## Lipids and fatty acids of freeze-dried Gala apple (Malus domestica), negative-ion reversed-phase LC-MS

Store-bought Gala apples were washed, cored, cut, freeze-dried and ground, and lipids were profiled by reversed-phase LC with quadrupole time-of-flight mass spectrometry in negative ion mode. Negative mode detects free fatty acids and anionic phospholipids such as phosphatidylinositols and phosphatidylglycerols. Apple skin is covered by a waxy cuticle built from very-long-chain and hydroxylated fatty acids.

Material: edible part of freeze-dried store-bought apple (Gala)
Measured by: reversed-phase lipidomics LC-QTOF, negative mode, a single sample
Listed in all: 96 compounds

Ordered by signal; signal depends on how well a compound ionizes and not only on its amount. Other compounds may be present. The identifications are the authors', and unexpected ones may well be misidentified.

| rank | molecule |
| --- | --- |
| 1 | PE 18:2_18:2 |
| 2 | PE 34:2 |
| 3 | FA 30:0 |
| 4 | PI 16:0_18:2 |
| 5 | Oleic acid |
| 6 | Montanic acid |
| 7 | Arachidic acid |
| 8 | PC 36:4 |
| 9 | PC 34:2 |
| 10 | Juniperic acid |
| 11 | FA 24:0 |
| 12 | FA 22:0 |
| 13 | Cerotic acid |
| 14 | PG 16:0_18:2 |
| 15 | PC 35:4 |
| 16 | PI 16:0_18:3 |
| 17 | PE 18:2_18:3 |
| 18 | HexCer 18:1;O3/24:0;O |
| 19 | PE 36:2 |
| 20 | PC 36:5 |
| 21 | HexCer 18:1;O3/22:0;O |
| 22 | FA 29:0 |
| 23 | PE 18:2_22:0 |
| 24 | PG 16:0_18:1 |
| 25 | PC 41:1 |
| 26 | PC 36:3 |
| 27 | PE 16:0_18:3 |
| 28 | FA 23:0 |
| 29 | PE 36:3 |
| 30 | PC 39:1 |
| 31 | FA 27:0 |
| 32 | Erucic acid |
| 33 | PC 18:2_18:3 |
| 34 | PE 38:2 |
| 35 | PE 18:2_24:0 |
| 36 | PI 18:0_18:2 |
| 37 | PE 18:2_20:0 |
| 38 | HexCer 18:1;O3/23:0;O |
| 39 | FA 20:1 |
| 40 | PC 34:1 |
| 41 | FA 21:0 |
| 42 | PC 16:0_18:3 |
| 43 | HexCer 18:1;O3/25:0;O |
| 44 | PI 18:2_18:2 |
| 45 | PE 17:0_18:2 |
| 46 | PC 18:1_18:2 |
| 47 | PE 18:2_23:0 |
| 48 | GlcADG 16:0_18:2 |
| 49 | GlcADG 16:0_18:3 |
| 50 | AcylGlcADG 16:0_18:2_18:2 |
| 51 | AcylGlcADG 16:0_18:2_18:3 |
| 52 | AcylGlcADG 16:0_16:0_18:2 |
| 53 | PI 17:0_18:2 |
| 54 | PE 18:0_18:3 |
| 55 | AcylGlcADG 16:0_16:0_18:3 |
| 56 | PC 32:2 |
| 57 | PI 18:0_18:3 |
| 58 | HexCer 18:1;O3/26:0;O |
| 59 | PE 36:1 |
| 60 | PE 14:0_18:2 |
| 61 | PE 15:0_18:2 |
| 62 | MGDG 18:1_18:3 |
| 63 | PG 18:2_18:2 |
| 64 | Cer 18:0;O3/24:0 |
| 65 | PC 43:1 |
| 66 | PS 16:0_18:2 |
| 67 | PE 18:2_25:0 |
| 68 | LPE 20:0 |
| 69 | PE 18:3_22:0 |
| 70 | PE 18:2_20:2 |
| 71 | PC 33:2 |
| 72 | PC 16:0_20:3 |
| 73 | GlcADG 18:2_18:2 |
| 74 | PE 18:3_20:0 |
| 75 | Cer 19:0;O3/24:0 |
| 76 | PS 18:2_22:0 |
| 77 | PC 37:2 |
| 78 | HexCer 18:1;O3/21:0;O |
| 79 | PC 38:3 |
| 80 | SM 40:1;O2 |
| 81 | PC 36:1 |
| 82 | PC 34:3 |
| 83 | FA 26:1 |
| 84 | FA 31:0 |
| 85 | FA 32:1 |
| 86 | PC 37:4 |
| 87 | LPC 22:5 |
| 88 | Cer 34:1;O2 |
| 89 | PC 32:0 |
| 90 | Cer 34:0;O2 |
| 91 | GlcCer 18:1;O2/22:0 |
| 92 | PC 18:0_20:3 |
| 93 | PC 16:0_18:2;O |
| 94 | PC 35:2 |
| 95 | PC 40:4 |
| 96 | Cer 18:1;O2/24:0 |

Besides linoleic-rich phosphatidylethanolamines and phosphatidylinositols, many free saturated very-long-chain fatty acids (arachidic, cerotic, montanic and longer) rank high, as does juniperic acid (16-hydroxypalmitic acid), a cutin monomer; these likely derive from the peel's wax and cuticle. Free fatty acids can also be released by lipases during sample handling.